**Sideroflexin 4 (SFXN4), Sus scrofa**

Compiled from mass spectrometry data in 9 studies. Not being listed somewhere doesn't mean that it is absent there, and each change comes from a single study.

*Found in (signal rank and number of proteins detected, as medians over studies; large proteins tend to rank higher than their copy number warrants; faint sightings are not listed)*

- oocytes  #450 of 1700 (1 study)
- left atrium  #1700 of 5200 (1 study)
- left ventricle  #1700 of 5000 (1 study)
- right atrium  #1800 of 5200 (1 study)
- right ventricle  #1800 of 5000 (1 study)
- heart left ventricle  #1600 of 3500 (1 study)
- caudate nucleus  #2000 of 5100 (1 study)
- anterior pituitary cells  #2300 of 6400 (1 study)
- heart  #1400 of 2400 (1 study)
- longissimus dorsi muscle  #3500 of 5100 (1 study)
- pancreas  #4600 of 6900 (1 study)
- pancreatic ductal organoids  #5200 of 8300 (1 study)